# PC O-37:6

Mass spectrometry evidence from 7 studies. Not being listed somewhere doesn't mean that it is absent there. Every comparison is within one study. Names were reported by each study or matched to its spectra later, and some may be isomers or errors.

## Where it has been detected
- lung (Mus musculus) | 2 studies
- blood plasma (Homo sapiens) | 1 study
- adrenal gland (Mus musculus) | 1 study
- kidney (Mus musculus) | 1 study
- testis (Mus musculus) | 1 study
- lung (Mus musculus with Mycobacterium tuberculosis) | 1 study
- heart (Mus musculus) | 1 study
- mPDAC1 cells (Mus musculus) | 1 study
- pancreatic cancer cells (Mus musculus) | 1 study
- liver (Mus musculus) | 1 study
- brain (Mus musculus) | 1 study

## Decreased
- lipid-depleted vs lipid-replete serum, in TIFM [KrasG12D; Trp53-null mouse pancreatic ductal adenocarcinoma cells (mPDAC1) cultured in TIFM]: 2.9× (n=3)
- lipid-depleted vs lipid-replete serum, in TIFM + arginine [KrasG12D; Trp53-null mouse pancreatic ductal adenocarcinoma cells (mPDAC1) cultured in TIFM supplemented with 1.149 mM arginine]: 2× (n=3)